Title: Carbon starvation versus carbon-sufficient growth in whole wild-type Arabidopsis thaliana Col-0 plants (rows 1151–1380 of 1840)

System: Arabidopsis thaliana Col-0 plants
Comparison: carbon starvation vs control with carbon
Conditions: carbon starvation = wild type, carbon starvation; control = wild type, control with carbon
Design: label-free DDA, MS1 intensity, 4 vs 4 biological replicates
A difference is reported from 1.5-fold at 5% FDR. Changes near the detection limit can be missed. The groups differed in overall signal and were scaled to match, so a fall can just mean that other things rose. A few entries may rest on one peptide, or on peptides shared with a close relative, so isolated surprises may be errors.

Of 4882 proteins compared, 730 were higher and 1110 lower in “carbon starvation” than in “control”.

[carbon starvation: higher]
Chaperonin-like RbcX protein 2, chloroplastic (RBCX2) [Q8L9X2]; 1.7×, 4/4 agree
UDP-glycosyltransferase 71C5 (UGT71C5) [Q9FE68]; 1.7×, 4/4 agree
AT3g17020/K14A17_14 (At3g17020) [AT3G17020]; 1.7×, 4/4 agree
Uncharacterized protein At2g32170 (At2g32170) [AT2G32170]; 1.7×, 4/4 agree
M18 aspartyl aminopeptidase2 (AT5G60160.1); 1.7×, 4/4 agree
Ornithine transcarbamylase, chloroplastic (OTC) [O50039]; 1.7×, 4/4 agree
Actin-depolymerizing factor 2 (ADF2) [Q39251]; 1.7×, 4/4 agree
Calvin cycle protein CP12-1, chloroplastic (CP12-1) [O22914]; 1.7×, 4/4 agree
NAD(P)-binding Rossmann-fold superfamily protein (At3g01980) [AT3G01980]; 1.6×, 4/4 agree
DNA damage-repair/toleration protein DRT102 (DRT102) [Q05212]; 1.6×, 4/4 agree
Phosphoserine aminotransferase 1, chloroplastic (PSAT1) [Q96255]; 1.6×, 4/4 agree
Glyoxylate/succinic semialdehyde reductase 2, chloroplastic (GLYR2) [F4I907]; 1.6×, 4/4 agree
Protein TRANSPARENT TESTA GLABRA 1 (TTG1) [Q9XGN1]; 1.6×, 4/4 agree
Ferredoxin--NADP reductase, leaf isozyme 2, chloroplastic (LFNR2) [Q8W493]; 1.6×, 4/4 agree
SUMO-activating enzyme subunit 1A (SAE1A) [Q8VY78]; 1.6×, 4/4 agree
Cytochrome P450 97B3, chloroplastic (CYP97B3) [O23365]; 1.6×, 4/4 agree
2-oxoglutarate dehydrogenase, E1 component (At5g65750) [AT5G65750]; 1.6×, 4/4 agree
Pumilio homolog 5 (APUM5) [Q9LJX4]; 1.6×, 4/4 agree
heteroglycan glucosidase 1 (AT3G23640.3); 1.6×, 4/4 agree
Glutathione S-transferase U1 (GSTU1) [Q9ZW30]; 1.6×, 4/4 agree
MIF/D-DT-like 2 (At5g01650) [AT5G01650]; 1.6×, 4/4 agree
Cyanate hydratase (CYN) [O22683]; 1.6×, 4/4 agree
Enoyl-[acyl-carrier-protein] reductase, mitochondrial (At3g45770) [Q8LCU7]; 1.6×, 4/4 agree
Mitogen-activated protein kinase 3 (MPK3) [Q39023]; 1.6×, 4/4 agree
Glucose-6-phosphate isomerase 1, chloroplastic (PGI1) [Q8H103]; 1.6×, 4/4 agree
Pyruvate decarboxylase 1 (PDC1) [O82647]; 1.6×, 4/4 agree
Acyl-coenzyme A oxidase 3, peroxisomal (ACX3) [P0CZ23]; 1.6×, 4/4 agree
Heterogeneous nuclear ribonucleoprotein Q (LIF2) [Q9ASP6]; 1.6×, 4/4 agree
Probable dolichyl pyrophosphate Man9GlcNAc2 alpha-1,3-glucosyltransferase (At5g38460) [Q9FF17]; 1.6×, 4/4 agree
Non-specific phospholipase C3 (NPC3) [Q9SRQ6]; 1.6×, 4/4 agree
Phosphorylase superfamily protein (At4g28940) [AT4G28940]; 1.6×, 4/4 agree
Pyridoxal phosphate homeostasis protein (At1g11930) [AT1G11930]; 1.6×, 4/4 agree
Dehydrin COR47 (COR47) [P31168]; 1.6×, 4/4 agree
Exosome complex exonuclease RRP46 homolog (RRP46) [Q9LX74]; 1.6×, 4/4 agree
Tubulin beta-8 chain (TUBB8) [P29516]; 1.6×, 4/4 agree
NADPH-dependent thioredoxin reductase 3 (NTRC) [O22229]; 1.6×, 4/4 agree
Probable inactive beta-glucosidase 25 (BGLU25) [O82772]; 1.6×, 4/4 agree
Succinate--CoA ligase [ADP-forming] subunit alpha-1, mitochondrial (At5g08300) [P68209]; 1.6×, 4/4 agree
Vesicle-associated membrane protein 711 (VAMP711) [O49377]; 1.6×, 4/4 agree
Uncharacterized protein (At4g32930) [AT4G32930]; 1.6×, 4/4 agree
Glutamine synthetase cytosolic isozyme 1-3 (GLN1-3) [Q9LVI8]; 1.6×, 4/4 agree
Imidazole glycerol phosphate synthase hisHF, chloroplastic (HISN4) [Q9SZ30]; 1.6×, 4/4 agree
Deaminated glutathione amidase, chloroplastic/cytosolic (NLP2) [Q94JV5]; 1.6×, 4/4 agree
Large ribosomal subunit protein eL34z (RPL34A) [Q42351]; 1.6×, 4/4 agree
AT3g15090/K15M2_24 (At3g15090) [AT3G15090]; 1.6×, 4/4 agree
At1g07080/F10K1_15 (At1g07080) [AT1G07080]; 1.6×, 4/4 agree
Aquaporin PIP2-2 (PIP2-2) [P43287]; 1.6×, 4/4 agree
DDB1- and CUL4-associated factor homolog 1 (DCAF1) [Q9M086]; 1.6×, 4/4 agree
Thioredoxin Y1, chloroplastic (At1g76760) [Q6NPF9]; 1.6×, 4/4 agree
Isopentenyl-diphosphate Delta-isomerase I, chloroplastic (IPP1) [Q38929]; 1.6×, 4/4 agree
Probable receptor-like protein kinase At1g30570 (At1g30570) [Q9SA72]; 1.6×, 4/4 agree
Serine/threonine-protein kinase STY46 (STY46) [F4JTP5]; 1.6×, 4/4 agree
Nitrilase 1 (NIT1) [P32961]; 1.6×, 4/4 agree
EP1-like glycoprotein 3 (At1g78850) [Q9ZVA4]; 1.6×, 4/4 agree
Alcohol dehydrogenase-like 4 (At1g64710) [Q8VZ49]; 1.6×, 4/4 agree
Niemann-Pick disease type C1-2 (AT4G38350.2); 1.6×, 4/4 agree
Peroxidase 71 (PER71) [Q43387]; 1.6×, 4/4 agree
Cysteine proteinase superfamily protein (At1g42525) [AT1G42525]; 1.6×, 4/4 agree
NAD(P)H dehydrogenase (quinone) FQR1 (FQR1) [Q9LSQ5]; 1.6×, 4/4 agree
Probable beta-D-xylosidase 6 (BXL6) [Q9LXA8]; 1.6×, 4/4 agree
DNA-directed RNA polymerase II subunit 7 (NRPB7) [P38421]; 1.6×, 4/4 agree
Small ribosomal subunit protein mS23 (At1g26750) [AT1G26750]; 1.6×, 4/4 agree
AT3G52500.1; 1.6×, 4/4 agree
Nuclear pore complex protein NUP58 (NUP58) [Q8RWH9]; 1.6×, 4/4 agree
Sec1/munc18-like (SM) proteins superfamily (At4g31740) [AT4G31740]; 1.6×, 4/4 agree
Large ribosomal subunit protein uL15x (RPL27AC) [P49637]; 1.6×, 4/4 agree
Peptidyl-prolyl cis-trans isomerase PASTICCINO1 (PAS1) [Q7DMA9]; 1.6×, 4/4 agree
LysM domain-containing GPI-anchored protein 1 (LYM1) [Q93ZH0]; 1.6×, 4/4 agree
(thale cress) hypothetical protein (At5g27820) [AT5G27820]; 1.6×, 4/4 agree
5'-deoxynucleotidase (At1g26160) [AT1G26160]; 1.6×, 4/4 agree
L-ascorbate peroxidase S, chloroplastic/mitochondrial (APXS) [Q42592]; 1.6×, 4/4 agree
Short and Swollen Root 1 (At5g02130) [AT5G02130]; 1.6×, 4/4 agree
Cellulose synthase A catalytic subunit 2 [UDP-forming] (CESA2) [O48947]; 1.6×, 4/4 agree
Glycerophosphodiester phosphodiesterase GDPDL3 (GDPDL3) [Q9SZ11]; 1.6×, 4/4 agree
Carbon catabolite repressor protein 4 homolog 6 (CCR4-6) [Q8VYU4]; 1.6×, 4/4 agree
Proteasome subunit beta type-3-B (PBC2) [O81153]; 1.6×, 4/4 agree
Nicotinate phosphoribosyltransferase 1 (NAPRT1) [Q8RWM2]; 1.6×, 4/4 agree
Superoxide dismutase [Fe] 2, chloroplastic (FSD2) [Q9LU64]; 1.6×, 4/4 agree
Protein disulfide isomerase-like 1-6 (PDIL1-6) [Q66GQ3]; 1.6×, 4/4 agree
Geranylgeranyl transferase type-2 subunit alpha 1 (RGTA1) [Q8VYB7]; 1.6×, 4/4 agree
Isocitrate dehydrogenase [NADP], chloroplastic/mitochondrial (At5g14590) [Q8LPJ5]; 1.6×, 4/4 agree
Probable 2-carboxy-D-arabinitol-1-phosphatase (At5g22620) [Q9FNJ9]; 1.6×, 4/4 agree
Probable 3-hydroxyisobutyrate dehydrogenase-like 2, mitochondrial (At1g71170) [Q9C991]; 1.6×, 4/4 agree
Peptidyl-prolyl cis-trans isomerase CYP18-3 (CYP18-3) [P34790]; 1.6×, 4/4 agree
Photosynthetic NDH subunit of lumenal location 5, chloroplastic (PNSL5) [Q9ASS6]; 1.6×, 4/4 agree
Allene oxide synthase, chloroplastic (CYP74A) [Q96242]; 1.6×, 4/4 agree
Beta-amylase 2, chloroplastic (BAM2) [O65258]; 1.6×, 4/4 agree
Ubiquitin-conjugating enzyme E2 variant 1B (UEV1B) [Q9CAB6]; 1.6×, 4/4 agree
Protein AIG2 B (AIG2B) [Q9MBH2]; 1.6×, 4/4 agree
Thiosulfate sulfurtransferase 16, chloroplastic (STR16) [Q39129]; 1.6×, 4/4 agree
Fructose-bisphosphate aldolase 5, cytosolic (FBA5) [O65581]; 1.6×, 4/4 agree
ATP-dependent 6-phosphofructokinase 5, chloroplastic (PFK5) [Q8VYN6]; 1.6×, 4/4 agree
Leucine aminopeptidase (LKHA4) [Q9FY49]; 1.6×, 4/4 agree
Expressed protein (At1g58270) [AT1G58270]; 1.6×, 4/4 agree
Ureidoglycolate hydrolase (UAH) [Q8VXY9]; 1.6×, 4/4 agree
3-hydroxyisobutyryl-CoA hydrolase-like protein 3, mitochondrial (At4g13360) [Q9T0K7]; 1.6×, 4/4 agree
Proline iminopeptidase (PIP) [P93732]; 1.6×, 4/4 agree
2-oxoglutarate (2OG) and Fe(II)-dependent oxygenase superfamily protein (At5g48020) [AT5G48020]; 1.6×, 4/4 agree
Dihydroxy-acid dehydratase, chloroplastic (DHAD) [Q9LIR4]; 1.6×, 4/4 agree
Universal stress protein (AT3G53990.1); 1.6×, 4/4 agree
soluble epoxide hydrolase (AT2G26740.1); 1.6×, 4/4 agree
3-ketoacyl-CoA thiolase 2, peroxisomal (PED1) [Q56WD9]; 1.6×, 4/4 agree
TrmE-type G domain-containing protein (At1g78010) [AT1G78010]; 1.6×, 4/4 agree
Protein transport protein SEC23 E (SEC23E) [Q9LUG1]; 1.6×, 4/4 agree
Aquaporin TIP2-1 (TIP2-1) [Q41951]; 1.6×, 4/4 agree
Thiosulfate sulfurtransferase 18 (STR18) [Q9FKW8]; 1.6×, 4/4 agree
Malate dehydrogenase 2, cytoplasmic (MDH2) [P57106]; 1.6×, 4/4 agree
Aspartate carbamoyltransferase, chloroplastic (PYRB) [P49077]; 1.6×, 4/4 agree
HISTIDINE BIOSYNTHESIS 6B (AT1G71920.6); 1.6×, 4/4 agree
Probable glutamyl endopeptidase, chloroplastic (GEP) [Q8VZF3]; 1.6×, 4/4 agree
Argininosuccinate synthase, chloroplastic (At4g24830) [Q9SZX3]; 1.6×, 4/4 agree
AT5G26260.1; 1.5×, 4/4 agree
TSA1-like protein (NAI2) [Q9LSB4]; 1.5×, 4/4 agree
Large ribosomal subunit protein uL23cz/uL23cy (rpl23-A) [P61845]; 1.5×, 4/4 agree
Peroxiredoxin-2E, chloroplastic (PRXIIE) [Q949U7]; 1.5×, 4/4 agree

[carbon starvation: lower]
Putative inactive cysteine synthase 2 (OASA2) [Q9LJA0]; 2.2×, 4/4 agree
Thioredoxin-like protein HCF164, chloroplastic (HCF164) [O23166]; 2.2×, 3/3 agree
DEFICIENT IN CUTIN FERULATE (AT3G48720.1); 2.2×, 4/4 agree
Glycine-rich RNA-binding protein 7 (RBG7) [Q03250]; 2.2×, 4/4 agree
C18orf8 (At3g12010) [AT3G12010]; 2.2×, 4/4 agree
Calcium-transporting ATPase 1, endoplasmic reticulum-type (ECA1) [P92939]; 2.2×, 4/4 agree
Methionine aminopeptidase 2B (MAP2B) [Q56Y85]; 2.2×, 4/4 agree
DExH-box ATP-dependent RNA helicase DExH2 (NIH) [F4IDQ6]; 2.2×, 2/2 agree
Carbon catabolite repressor protein 4 homolog 1 (CCR4-1) [Q8W0Z9]; 2.2×, 4/4 agree
Feruloyl CoA ortho-hydroxylase 1 (F6'H1) [Q9LHN8]; 2.2×, 4/4 agree
Dual specificity protein kinase YAK1 homolog (YAK1) [Q8RWH3]; 2.2×, 4/4 agree
Protein MODIFIED TRANSPORT TO THE VACUOLE 1 (MTV1) [Q9C5H4]; 2.2×, 4/4 agree
AT2G04039.3; 2.2×, 4/4 agree
Thioredoxin-like protein CITRX, chloroplastic (CITRX) [Q9M7X9]; 2.2×, 4/4 agree
Ribonuclease TUDOR 1 (TSN1) [Q8VZG7]; 2.2×, 4/4 agree
Aspartyl protease family protein 2 (APF2) [Q9LNJ3]; 2.2×, 4/4 agree
eukaryotic translation initiation factor 3B-2, EUKARYOTIC TRANSLATION INITIATION FACTOR 3B (AT5G25780.1); 2.2×, 4/4 agree
Protein transport protein SEC24 A (SEC24A) [Q9SFU0]; 2.2×, 4/4 agree
glucan endo-1,3-beta-D-glucosidase (At3g55430) [AT3G55430]; 2.2×, 4/4 agree
tetratricopeptide repeat 1 (AT4G30480.2); 2.2×, 4/4 agree
Dolichol-phosphate mannosyltransferase subunit 1 (DPMS1) [Q9LM93]; 2.1×, 4/4 agree
Arabidopsis thaliana EH domain containing protein 2 (At1g21630) [AT1G21630]; 2.1×, 4/4 agree
Coiled-coil domain-containing protein SCD2 (SCD2) [Q8RWD5]; 2.1×, 4/4 agree
Eukaryotic translation initiation factor 3 subunit E (TIF3E1) [Q9C5Z3]; 2.1×, 4/4 agree
Eukaryotic translation initiation factor 3 subunit H (TIF3H1) [Q9C5Z2]; 2.1×, 4/4 agree
cytochrome P450, family 706, subfamily A, polypeptide 6 (AT4G12320.1); 2.1×, 3/3 agree
ATP sulfurylase 4, chloroplastic (APS4) [Q9S7D8]; 2.1×, 4/4 agree
Cytochrome f (petA) [P56771]; 2.1×, 4/4 agree
Protein KINESIN LIGHT CHAIN-RELATED 1 (KLCR1) [O81629]; 2.1×, 4/4 agree
Threonine--tRNA ligase, mitochondrial 1 (THRRS) [O04630]; 2.1×, 4/4 agree
Cullin-3A (CUL3A) [Q9ZVH4]; 2.1×, 4/4 agree
AT5G14540 protein (At5g14540) [AT5G14540]; 2.1×, 4/4 agree
Protein KTI12 homolog (KTI12) [Q9LMH0]; 2.1×, 4/4 agree
Transmembrane emp24 domain-containing protein p24beta3 (At3g22845) [Q9LIL4]; 2.1×, 4/4 agree
MUtant, Snc1-Enhancing, 7 (AT5G46020.1); 2.1×, 4/4 agree
Uncharacterized protein (At2g37400) [AT2G37400]; 2.1×, 4/4 agree
Uncharacterized protein At3g47070 (At3g47070) [AT3G47070]; 2.1×, 4/4 agree
GRR1-like protein 1 (GRH1) [Q9ZR12]; 2.1×, 4/4 agree
Ferredoxin C 1, chloroplastic (FDC1) [O23344]; 2.1×, 4/4 agree
Nuclear transport factor 2 (NTF2) [Q9FME2]; 2.1×, 4/4 agree
Chaperone protein dnaJ A6, chloroplastic (DJA6) [Q9SJZ7]; 2.1×, 4/4 agree
Alpha-amylase 3, chloroplastic (AMY3) [Q94A41]; 2.1×, 4/4 agree
UDP-glucuronic acid decarboxylase 4 (UXS4) [Q8S8T4]; 2.1×, 4/4 agree
NifU-like protein 1, chloroplastic (NIFU1) [Q93W77]; 2.1×, 4/4 agree
Cytoplasmic tRNA 2-thiolation protein 2 (CTU2) [O65628]; 2.1×, 4/4 agree
DNA replication licensing factor MCM7 (MCM7) [P43299]; 2.1×, 4/4 agree
Eukaryotic translation initiation factor 3 subunit J (At5g37475) [AT5G37475]; 2.1×, 4/4 agree
Pre-mRNA-splicing factor SPF27 homolog (MOS4) [Q949S9]; 2.1×, 4/4 agree
Protein yippee-like At3g11230 (At3g11230) [Q9C777]; 2.1×, 4/4 agree
25S rRNA (cytosine-C(5))-methyltransferase NOP2A (NOP2A) [Q9FG73]; 2.1×, 3/3 agree
Ras-related protein RABD2a (RABD2A) [P28188]; 2.1×, 4/4 agree
Iron-sulfur cluster assembly protein 1 (ISU1) [O49627]; 2.1×, 4/4 agree
At1g43860 (At1g43860) [AT1G43860]; 2.1×, 3/3 agree
Golgin candidate 5 (GC5) [Q0WVL7]; 2.1×, 4/4 agree
Protein PLASTID TRANSCRIPTIONALLY ACTIVE 12, chloroplastic (PTAC12) [F4IHY7]; 2.1×, 4/4 agree
Dolichyl-diphosphooligosaccharide--protein glycosyltransferase subunit 1B (OST1B) [Q9ZUA0]; 2.1×, 4/4 agree
Protein TIC 56, chloroplastic (TIC56) [Q7Y1W1]; 2.1×, 4/4 agree
Photosystem I chlorophyll a/b-binding protein 2, chloroplastic (LHCA2) [Q9SYW8]; 2.1×, 4/4 agree
Signal recognition particle subunit SRP54, chloroplastic (FFC) [P37107]; 2.1×, 4/4 agree
GDSL esterase/lipase LTL1 (LTL1) [Q9M8Y5]; 2.1×, 4/4 agree
Oxidoreductase (AT2G46890); 2.1×, 4/4 agree
leucine zipper-EF-hand-containing transmembrane protein 1 (AT3G59820.2); 2.1×, 4/4 agree
Cyclin-dependent kinase B1-2 (CDKB1-2) [Q2V419]; 2.1×, 4/4 agree
Glucan endo-1,3-beta-glucosidase 10 (At5g42100) [Q9FHX5]; 2.1×, 4/4 agree
Rubisco methyltransferase family protein (At3g07670) [AT3G07670]; 2.1×, 4/4 agree
S-adenosylmethionine synthase 4 (METK4) [Q9LUT2]; 2×, 4/4 agree
MA3 DOMAIN-CONTAINING TRANSLATION REGULATORY FACTOR 2 (MRF2) [O80548]; 2×, 3/3 agree
Splicing factor 3B subunit 6-like protein (At5g12190) [Q9FMP4]; 2×, 4/4 agree
Casein kinase II subunit alpha-1 (CKA1) [Q08467]; 2×, 4/4 agree
3-ketoacyl-CoA synthase 6 (CUT1) [Q9XF43]; 2×, 4/4 agree
Pentatricopeptide repeat-containing protein At1g80270, mitochondrial (At1g80270) [Q9C977]; 2×, 4/4 agree
Cytochrome P450 705A5 (CYP705A5) [Q9FI39]; 2×, 3/3 agree
Elongation factor-like 1 (At3g22980) [AT3G22980]; 2×, 4/4 agree
Ubiquitin-fold modifier-conjugating enzyme 1 (At1g27530) [Q9SXC8]; 2×, 4/4 agree
CCR4-NOT transcription complex subunit 11 (At5g18420) [AT5G18420]; 2×, 4/4 agree
Protein transport protein SEC23 F (SEC23F) [Q8VXX0]; 2×, 4/4 agree
DM2 domain-containing protein (At2g14880) [AT2G14880]; 2×, 4/4 agree
S-adenosyl-L-methionine-dependent methyltransferases superfamily protein (At3g60910) [AT3G60910]; 2×, 4/4 agree
Threonine dehydratase biosynthetic, chloroplastic (OMR1) [Q9ZSS6]; 2×, 4/4 agree
Eukaryotic translation initiation factor 3 subunit I (TIF3I1) [Q38884]; 2×, 4/4 agree
DNA replication licensing factor MCM5 (MCM5) [O80786]; 2×, 4/4 agree
Photosystem I reaction center subunit V, chloroplastic (PSAG) [Q9S7N7]; 2×, 4/4 agree
Dicarboxylate transporter 2.1, chloroplastic (DIT2-1) [Q9FMF7]; 2×, 4/4 agree
Magnesium-protoporphyrin IX monomethyl ester [oxidative] cyclase, chloroplastic (CRD1) [Q9M591]; 2×, 4/4 agree
ERAD-associated E3 ubiquitin-protein ligase component HRD3A (HRD3A) [Q9LM25]; 2×, 4/4 agree
D-3-phosphoglycerate dehydrogenase 2, chloroplastic (PGDH2) [O04130]; 2×, 4/4 agree
Regulator of nonsense transcripts 1 homolog (UPF1) [Q9FJR0]; 2×, 4/4 agree
Ran-binding protein M homolog (RANBPM) [F4HYD7]; 2×, 3/3 agree
Programmed cell death protein 2 C-terminal domain-containing protein (At5g64830) [AT5G64830]; 2×, 4/4 agree
AT1G29310.1; 2×, 4/4 agree
Polyadenylate-binding protein RBP45B (RBP45B) [Q9SAB3]; 2×, 4/4 agree
Elongator complex protein 3 (HAG3) [Q93ZR1]; 2×, 4/4 agree
importin-beta 4 (At4g27640) [AT4G27640]; 2×, 4/4 agree
Low-density receptor-like protein (At3g02900) [AT3G02900]; 2×, 4/4 agree
Protein BOBBER 1 (BOB1) [Q9LV09]; 2×, 4/4 agree
Cytochrome P450 superfamily protein (At2g12190) [AT2G12190]; 2×, 2/2 agree
Uncharacterized protein At4g13200, chloroplastic (At4g13200) [Q8LDV3]; 2×, 4/4 agree
Sucrose transport protein SUC2 (SUC2) [Q39231]; 2×, 4/4 agree
Isoleucine--tRNA ligase, cytoplasmic (At4g10320) [F4JLM5]; 2×, 4/4 agree
Iron-sulfur cluster assembly SufBD family protein ABCI8, chloroplastic (ABCI8) [Q9ZS97]; 2×, 4/4 agree
GTP-binding protein At3g49725, chloroplastic (At3g49725) [Q0WTB4]; 2×, 4/4 agree
Organelle RRM domain-containing protein 2, mitochondrial (ORRM2) [Q9FIU6]; 2×, 4/4 agree
Cytoplasmic 60S subunit biogenesis factor REI1 homolog 2 (REIL2) [Q9ZQ18]; 2×, 4/4 agree
Endoplasmic reticulum transmembrane protein (At3g17780) [AT3G17780]; 2×, 4/4 agree
Late embryogenesis abundant protein (LEA) family protein (At3g62580) [AT3G62580]; 2×, 4/4 agree
Pyruvate, phosphate dikinase regulatory protein 1, chloroplastic (RP1) [O49562]; 2×, 4/4 agree
Chloroplastic import inner membrane translocase subunit HP30-2 (HP30-2) [Q9FLT9]; 2×, 4/4 agree
Sm-like protein LSM1B (LSM1B) [Q8LFL8]; 2×, 3/3 agree
Photosystem I P700 chlorophyll a apoprotein A1 (psaA) [P56766]; 2×, 4/4 agree
Nuclear transport factor 2 (NTF2) family protein (At3g09250) [AT3G09250]; 2×, 4/4 agree
Alba DNA/RNA-binding protein (At3g07030) [AT3G07030]; 2×, 4/4 agree
GTP-binding protein OBGC, chloroplastic (OBGL) [Q8L7L0]; 2×, 4/4 agree
THUMP domain-containing protein (At5g12410) [AT5G12410]; 2×, 4/4 agree
oxidation resistance 3 (AT5G06260.1); 2×, 4/4 agree
S-adenosylmethionine synthase 1 (SAM1) [P23686]; 2×, 4/4 agree